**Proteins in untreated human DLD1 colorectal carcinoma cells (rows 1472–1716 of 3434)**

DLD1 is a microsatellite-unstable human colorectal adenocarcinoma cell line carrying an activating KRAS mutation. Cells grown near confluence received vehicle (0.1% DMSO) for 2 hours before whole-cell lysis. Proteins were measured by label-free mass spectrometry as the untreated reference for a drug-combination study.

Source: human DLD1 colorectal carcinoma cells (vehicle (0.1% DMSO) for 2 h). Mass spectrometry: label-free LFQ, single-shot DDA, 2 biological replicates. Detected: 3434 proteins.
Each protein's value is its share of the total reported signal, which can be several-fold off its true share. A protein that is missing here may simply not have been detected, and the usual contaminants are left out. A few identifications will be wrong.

gene	accession	name	share (ppm)	found_in
IMPDH1	P20839	Inosine-5'-monophosphate dehydrogenase 1	63	2/2
NPM3	O75607	Nucleoplasmin-3	62	2/2
TNPO3	Q9Y5L0	Transportin-3	62	2/2
NUP153	P49790	Nuclear pore complex protein Nup153	62	2/2
CKS1B	P61024	Cyclin-dependent kinases regulatory subunit 1	62	2/2
AK1	P00568	Adenylate kinase isoenzyme 1	62	2/2
UROD	P06132	Uroporphyrinogen decarboxylase	62	2/2
NUBP2	Q9Y5Y2	Cytosolic Fe-S cluster assembly factor NUBP2	62	2/2
LANCL1	O43813	Glutathione S-transferase LANCL1	62	2/2
TICAM2/TMED7	Q86XR7	TIR domain-containing adapter molecule 2	61	2/2
PUM1	Q14671	Pumilio homolog 1	61	2/2
ARHGAP35	Q9NRY4	Rho GTPase-activating protein 35	61	2/2
LSM2	Q9Y333	U6 snRNA-associated Sm-like protein LSm2	61	2/2
NOSIP	Q9Y314	Nitric oxide synthase-interacting protein	61	2/2
FTH1	P02794	Ferritin heavy chain	61	2/2
DDX56	Q9NY93	Probable ATP-dependent RNA helicase DDX56	61	2/2
SEC23IP	Q9Y6Y8	SEC23-interacting protein	61	2/2
GFUS	Q13630	GDP-L-fucose synthase	61	2/2
CSTF3	Q12996	Cleavage stimulation factor subunit 3	61	2/2
MCTS1	Q9ULC4	Malignant T-cell-amplified sequence 1	61	2/2
HEBP1	Q9NRV9	Heme-binding protein 1	61	2/2
ARRB1	P49407	Beta-arrestin-1	61	2/2
CUL4B	Q13620	Cullin-4B	61	2/2
NIPSNAP1	Q9BPW8	Protein NipSnap homolog 1	61	2/2
NCAPG	Q9BPX3	Condensin complex subunit 3	60	2/2
HDGFL2	Q7Z4V5	Hepatoma-derived growth factor-related protein 2	60	2/2
TATDN1	Q6P1N9	Deoxyribonuclease TATDN1	60	2/2
COPS5	Q92905	COP9 signalosome complex subunit 5	60	2/2
SLK	Q9H2G2	STE20-like serine/threonine-protein kinase	60	2/2
NEK9	Q8TD19	Serine/threonine-protein kinase Nek9	60	2/2
LYPLAL1	Q5VWZ2	Lysophospholipase-like protein 1	60	2/2
NDUFV1	P49821	NADH dehydrogenase [ubiquinone] flavoprotein 1, mitochondrial	60	2/2
MIX23	Q4VC31	Protein MIX23	60	2/2
VAMP3	Q15836	Vesicle-associated membrane protein 3	60	2/2
SATB2	Q9UPW6	DNA-binding protein SATB2	60	2/2
EMD	P50402	Emerin	59	2/2
CCDC86	Q9H6F5	Coiled-coil domain-containing protein 86	59	2/2
TKFC	Q3LXA3	Triokinase/FMN cyclase	59	2/2
TIA1	P31483	Cytotoxic granule associated RNA binding protein TIA1	59	2/2
PCM1	Q15154	Pericentriolar material 1 protein	59	2/2
HPGD	P15428	15-hydroxyprostaglandin dehydrogenase [NAD(+)]	59	2/2
PXN	P49023	Paxillin	59	2/2
GNL1	P36915	Guanine nucleotide-binding protein-like 1	59	2/2
TIMM50	Q3ZCQ8	Mitochondrial import inner membrane translocase subunit TIM50	59	2/2
SNW1	Q13573	SNW domain-containing protein 1	59	2/2
ACOT1/ACOT2	Q86TX2	Acyl-coenzyme A thioesterase 1	59	2/2
KPNA3	O00505	Importin subunit alpha-4	59	2/2
GNAT3	A8MTJ3	Guanine nucleotide-binding protein G(t) subunit alpha-3	59	2/2
LMAN2	Q12907	Vesicular integral-membrane protein VIP36	59	2/2
COA6	Q5JTJ3	Cytochrome c oxidase assembly factor 6 homolog	59	2/2
POLR1D	P0DPB6	DNA-directed RNA polymerases I and III subunit RPAC2	59	2/2
UBXN1	Q04323	UBX domain-containing protein 1	59	2/2
CTBP1	Q13363	C-terminal-binding protein 1	59	2/2
RPF2	Q9H7B2	Ribosome production factor 2 homolog	59	2/2
PDHX	O00330	Pyruvate dehydrogenase protein X component, mitochondrial	58	2/2
GNL2	Q13823	Nucleolar GTP-binding protein 2	58	2/2
USP39	Q53GS9	Ubiquitin carboxyl-terminal hydrolase 39	58	2/2
GLG1	Q92896	Golgi apparatus protein 1	58	2/2
PRRC1	Q96M27	Protein PRRC1	58	2/2
GAPVD1	Q14C86	GTPase-activating protein and VPS9 domain-containing protein 1	58	2/2
AP1B1	Q10567	AP-1 complex subunit beta-1	58	2/2
TM9SF3	Q9HD45	Transmembrane 9 superfamily member 3	58	2/2
TXN2	Q99757	Thioredoxin, mitochondrial	58	2/2
MYO18A	Q92614	Unconventional myosin-XVIIIa	58	2/2
UBE2T	Q9NPD8	Ubiquitin-conjugating enzyme E2 T	58	2/2
POLDIP2	Q9Y2S7	Polymerase delta-interacting protein 2	58	2/2
GDI1	P31150	Rab GDP dissociation inhibitor alpha	57	2/2
BCL2L15	Q5TBC7	Bcl-2-like protein 15	57	2/2
WDR18	Q9BV38	WD repeat-containing protein 18	57	2/2
ARL1	P40616	ADP-ribosylation factor-like protein 1	57	2/2
PRMT3	O60678	Protein arginine N-methyltransferase 3	57	2/2
PPP6C	O00743	Serine/threonine-protein phosphatase 6 catalytic subunit	57	2/2
BLVRA	P53004	Biliverdin reductase A	57	2/2
NOMO2/NOMO3	Q5JPE7	BOS complex subunit NOMO2	57	2/2
NUP37	Q8NFH4	Nucleoporin Nup37	57	2/2
VAPB	O95292	Vesicle-associated membrane protein-associated protein B/C	57	2/2
DENR	O43583	Density-regulated protein	57	2/2
HDAC1	Q13547	Histone deacetylase 1	56	2/2
NDUFA10	O95299	NADH dehydrogenase [ubiquinone] 1 alpha subcomplex subunit 10, mitochondrial	56	2/2
LRPAP1	P30533	Alpha-2-macroglobulin receptor-associated protein	56	2/2
KIFC1	Q9BW19	Kinesin-like protein KIFC1	56	2/2
DFFA	O00273	DNA fragmentation factor subunit alpha	56	2/2
MRPS34	P82930	Small ribosomal subunit protein mS34	56	2/2
CHMP2B	Q9UQN3	Charged multivesicular body protein 2b	56	2/2
CD46	P15529	Membrane cofactor protein	56	2/2
MRPL1	Q9BYD6	Large ribosomal subunit protein uL1m	56	2/2
LSM14A	Q8ND56	Protein LSM14 homolog A	56	2/2
TIMM9	Q9Y5J7	Mitochondrial import inner membrane translocase subunit Tim9	55	2/2
GTF2F1	P35269	General transcription factor IIF subunit 1	55	2/2
CPSF7	Q8N684	Cleavage and polyadenylation specificity factor subunit 7	55	2/2
RAB21	Q9UL25	Ras-related protein Rab-21	55	2/2
CTSA	P10619	Lysosomal protective protein	55	2/2
YTHDF3	Q7Z739	YTH domain-containing family protein 3	55	2/2
FAM162A	Q96A26	Protein FAM162A	55	2/2
CARM1	Q86X55	Histone-arginine methyltransferase CARM1	55	2/2
AAMP	Q13685	Angio-associated migratory cell protein	55	2/2
NUDCD2	Q8WVJ2	NudC domain-containing protein 2	55	2/2
TAX1BP3	O14907	Tax1-binding protein 3	55	2/2
GPD2	P43304	Glycerol-3-phosphate dehydrogenase, mitochondrial	55	2/2
CASP3	P42574	Caspase-3	55	2/2
CHCHD4	Q8N4Q1	Mitochondrial intermembrane space import and assembly protein 40	55	2/2
RRP9	O43818	U3 small nucleolar RNA-interacting protein 2	55	2/2
GPKOW	Q92917	G-patch domain and KOW motifs-containing protein	55	2/2
ATP6V1G1	O75348	V-type proton ATPase subunit G 1	55	2/2
NAGK	Q9UJ70	N-acetyl-D-glucosamine kinase	55	2/2
MRPS9	P82933	Small ribosomal subunit protein uS9m	55	2/2
MUC13	Q9H3R2	Mucin-13	55	2/2
MSH2	P43246	DNA mismatch repair protein Msh2	55	2/2
ADRM1	Q16186	Proteasomal ubiquitin receptor ADRM1	55	2/2
PTPA	Q15257	Serine/threonine-protein phosphatase 2A activator	55	2/2
NDUFA4	O00483	Cytochrome c oxidase subunit NDUFA4	54	2/2
UCK2	Q9BZX2	Uridine-cytidine kinase 2	54	2/2
SNX6	Q9UNH7	Sorting nexin-6	54	2/2
LSR	Q86X29	Lipolysis-stimulated lipoprotein receptor	54	2/2
EXOSC7	Q15024	Exosome complex component RRP42	54	2/2
RBM28	Q9NW13	RNA-binding protein 28	54	2/2
NOL6	Q9H6R4	Nucleolar protein 6	54	2/2
CRK	P46108	Adapter molecule crk	54	2/2
CRKL	P46109	Crk-like protein	54	2/2
ALDOC	P09972	Fructose-bisphosphate aldolase C	54	2/2
NLN	Q9BYT8	Neurolysin, mitochondrial	54	2/2
WDR3	Q9UNX4	WD repeat-containing protein 3	54	2/2
HDDC2	Q7Z4H3	5'-deoxynucleotidase HDDC2	54	2/2
PRKRA	O75569	Interferon-inducible double-stranded RNA-dependent protein kinase activator A	54	2/2
COX6A1	P12074	Cytochrome c oxidase subunit 6A1, mitochondrial	54	2/2
EPB41L1	Q9H4G0	Band 4.1-like protein 1	54	2/2
NDUFV2	P19404	NADH dehydrogenase [ubiquinone] flavoprotein 2, mitochondrial	54	2/2
CLIC4	Q9Y696	Chloride intracellular channel protein 4	54	2/2
ABCD3	P28288	ATP-binding cassette sub-family D member 3	53	2/2
GBE1	Q04446	1,4-alpha-glucan-branching enzyme	53	2/2
ARFIP2	P53365	Arfaptin-2	53	2/2
GNAS	P63092	Guanine nucleotide-binding protein G(s) subunit alpha isoforms short	53	2/2
CIAO2B	Q9Y3D0	Cytosolic iron-sulfur assembly component 2B	53	2/2
PLCG1	P19174	1-phosphatidylinositol 4,5-bisphosphate phosphodiesterase gamma-1	53	2/2
IRGQ	Q8WZA9	Immunity-related GTPase family Q protein	53	2/2
NDUFB10	O96000	NADH dehydrogenase [ubiquinone] 1 beta subcomplex subunit 10	53	2/2
HM13	Q8TCT9	Signal peptide peptidase	53	2/2
SNRPB2	P08579	U2 small nuclear ribonucleoprotein B''	53	2/2
H2AC6/H2AC25/H2AC4/…	Q93077	Histone H2A type 1-C	53	2/2
MPST	P25325	3-mercaptopyruvate sulfurtransferase	53	2/2
PITRM1	Q5JRX3	Presequence protease, mitochondrial	53	2/2
NSA2	O95478	Ribosome biogenesis protein NSA2 homolog	53	2/2
ADISSP	Q9GZN8	Adipose-secreted signaling protein	53	2/2
CUL3	Q13618	Cullin-3	53	2/2
POLR1A	O95602	DNA-directed RNA polymerase I subunit RPA1	53	2/2
HSPA14	Q0VDF9	Heat shock 70 kDa protein 14	53	2/2
MOB1A	Q9H8S9	MOB kinase activator 1A	53	2/2
STARD10	Q9Y365	START domain-containing protein 10	52	2/2
DCUN1D5	Q9BTE7	DCN1-like protein 5	52	2/2
MAK16	Q9BXY0	Protein MAK16 homolog	52	2/2
RO60	P10155	RNA-binding protein RO60	52	2/2
SLC1A5	Q15758	Neutral amino acid transporter B(0)	52	2/2
UBA3	Q8TBC4	NEDD8-activating enzyme E1 catalytic subunit	52	2/2
AP3M1	Q9Y2T2	AP-3 complex subunit mu-1	52	2/2
ANXA6	P08133	Annexin A6	52	2/2
MGST3	O14880	Glutathione S-transferase 3, mitochondrial	52	2/2
POLD1	P28340	DNA polymerase delta catalytic subunit	52	2/2
TRAPPC3	O43617	Trafficking protein particle complex subunit 3	52	2/2
HECTD1	Q9ULT8	E3 ubiquitin-protein ligase HECTD1	51	2/2
RAD50	Q92878	DNA repair protein RAD50	51	2/2
PIH1D1	Q9NWS0	PIH1 domain-containing protein 1	51	2/2
UBA5	Q9GZZ9	Ubiquitin-like modifier-activating enzyme 5	51	2/2
PTCD3	Q96EY7	Small ribosomal subunit protein mS39	51	2/2
CTNNBL1	Q8WYA6	Beta-catenin-like protein 1	51	2/2
GIPC1	O14908	PDZ domain-containing protein GIPC1	51	2/2
RRP1	P56182	Ribosomal RNA processing protein 1 homolog A	51	2/2
PAK1	Q13153	Serine/threonine-protein kinase PAK 1	51	2/2
HTATSF1	O43719	17S U2 SnRNP complex component HTATSF1	51	2/2
DBI	P07108	Acyl-CoA-binding protein	51	2/2
BAX	Q07812	Apoptosis regulator BAX	51	2/2
HTATIP2	Q9BUP3	Protein HTATIP2	51	2/2
UTP15	Q8TED0	U3 small nucleolar RNA-associated protein 15 homolog	51	2/2
AARSD1	Q9BTE6	Alanyl-tRNA editing protein Aarsd1	51	2/2
SMNDC1	O75940	Survival of motor neuron-related-splicing factor 30	51	2/2
TRA2A	Q13595	Transformer-2 protein homolog alpha	51	2/2
REXO2	Q9Y3B8	Oligoribonuclease, mitochondrial	51	2/2
NDUFS6	O75380	NADH dehydrogenase [ubiquinone] iron-sulfur protein 6, mitochondrial	51	2/2
NDRG3	Q9UGV2	Protein NDRG3	50	2/2
RNF20	Q5VTR2	E3 ubiquitin-protein ligase BRE1A	50	2/2
RTF1	Q92541	RNA polymerase-associated protein RTF1 homolog	50	2/2
GATAD2A	Q86YP4	Transcriptional repressor p66-alpha	50	2/2
GIGYF2	Q6Y7W6	GRB10-interacting GYF protein 2	50	2/2
ARF6	P62330	ADP-ribosylation factor 6	50	2/2
PTP4A2	Q12974	Protein tyrosine phosphatase type IVA 2	50	2/2
PDCD10	Q9BUL8	Programmed cell death protein 10	50	2/2
DNTTIP2	Q5QJE6	Deoxynucleotidyltransferase terminal-interacting protein 2	50	2/2
COTL1	Q14019	Coactosin-like protein	50	2/2
NAPG	Q99747	Gamma-soluble NSF attachment protein	50	2/2
ARHGAP18	Q8N392	Rho GTPase-activating protein 18	50	2/2
PPFIBP2	Q8ND30	Liprin-beta-2	50	1/2
ESYT1	Q9BSJ8	Extended synaptotagmin-1	50	2/2
MLEC	Q14165	Malectin	50	2/2
NDUFS3	O75489	NADH dehydrogenase [ubiquinone] iron-sulfur protein 3, mitochondrial	50	2/2
HMOX2	P30519	Heme oxygenase 2	50	2/2
PCYT1A	P49585	Choline-phosphate cytidylyltransferase A	50	2/2
NUP214	P35658	Nuclear pore complex protein Nup214	50	2/2
UQCRQ	O14949	Cytochrome b-c1 complex subunit 8	50	2/2
FKBP2	P26885	Peptidyl-prolyl cis-trans isomerase FKBP2	50	2/2
F11R	Q9Y624	Junctional adhesion molecule A	50	2/2
ERLIN2	O94905	Erlin-2	50	2/2
PFDN4	Q9NQP4	Prefoldin subunit 4	50	2/2
MMS19	Q96T76	MMS19 nucleotide excision repair protein homolog	49	2/2
CHMP5	Q9NZZ3	Charged multivesicular body protein 5	49	2/2
SNX1	Q13596	Sorting nexin-1	49	2/2
PCLAF	Q15004	PCNA-associated factor	49	2/2
KIF2A	O00139	Kinesin-like protein KIF2A	49	2/2
NCAPH	Q15003	Condensin complex subunit 2	49	2/2
PIN4	Q9Y237	Peptidyl-prolyl cis-trans isomerase NIMA-interacting 4	49	2/2
HEBP2	Q9Y5Z4	Heme-binding protein 2	49	2/2
CMBL	Q96DG6	Carboxymethylenebutenolidase homolog	49	2/2
NLRP2	Q9NX02	NACHT, LRR and PYD domains-containing protein 2	49	2/2
RALB	P11234	Ras-related protein Ral-B	49	2/2
UHRF1	Q96T88	E3 ubiquitin-protein ligase UHRF1	48	2/2
MRPL11	Q9Y3B7	Large ribosomal subunit protein uL11m	48	2/2
UFL1	O94874	E3 UFM1-protein ligase 1	48	2/2
NDUFS2	O75306	NADH dehydrogenase [ubiquinone] iron-sulfur protein 2, mitochondrial	48	2/2
CAMK2D	Q13557	Calcium/calmodulin-dependent protein kinase type II subunit delta	48	2/2
SLC25A10	Q9UBX3	Mitochondrial dicarboxylate carrier	48	2/2
AP3D1	O14617	AP-3 complex subunit delta-1	48	2/2
SCFD1	Q8WVM8	Sec1 family domain-containing protein 1	48	2/2
MFAP1	P55081	Microfibrillar-associated protein 1	48	2/2
VPS16	Q9H269	Vacuolar protein sorting-associated protein 16 homolog	48	1/2
GMPPB	Q9Y5P6	Mannose-1-phosphate guanylyltransferase catalytic subunit beta	47	2/2
PRRC2A	P48634	Protein PRRC2A	47	2/2
UTP18	Q9Y5J1	U3 small nucleolar RNA-associated protein 18 homolog	47	2/2
LYPLA2	O95372	Acyl-protein thioesterase 2	47	2/2
TMEM33	P57088	Transmembrane protein 33	47	2/2
VAMP8	Q9BV40	Vesicle-associated membrane protein 8	47	2/2
ARL8A	Q96BM9	ADP-ribosylation factor-like protein 8A	47	2/2
ANAPC7	Q9UJX3	Anaphase-promoting complex subunit 7	47	2/2
RBM10	P98175	RNA-binding protein 10	47	2/2
GNPNAT1	Q96EK6	Glucosamine 6-phosphate N-acetyltransferase	47	2/2
SH3BGRL2	Q9UJC5	SH3 domain-binding glutamic acid-rich-like protein 2	47	2/2
LPP	Q93052	Lipoma-preferred partner	47	2/2
ARHGEF1	Q92888	Rho guanine nucleotide exchange factor 1	47	2/2
OGT	O15294	UDP-N-acetylglucosamine--peptide N-acetylglucosaminyltransferase 110 kDa subunit	47	2/2
NOP10	Q9NPE3	H/ACA ribonucleoprotein complex subunit 3	46	2/2
FUCA2	Q9BTY2	Plasma alpha-L-fucosidase	46	2/2
STT3B	Q8TCJ2	Dolichyl-diphosphooligosaccharide--protein glycosyltransferase subunit STT3B	46	2/2
PSMB8	P28062	Proteasome subunit beta type-8	46	2/2
SPINT1	O43278	Kunitz-type protease inhibitor 1	46	2/2
HMGN3	Q15651	High mobility group nucleosome-binding domain-containing protein 3	46	2/2
ATP5MK	Q96IX5	ATP synthase F(0) complex subunit k, mitochondrial	46	2/2
LAS1L	Q9Y4W2	Ribosomal biogenesis protein LAS1L	46	2/2
SRSF10	O75494	Serine/arginine-rich splicing factor 10	46	2/2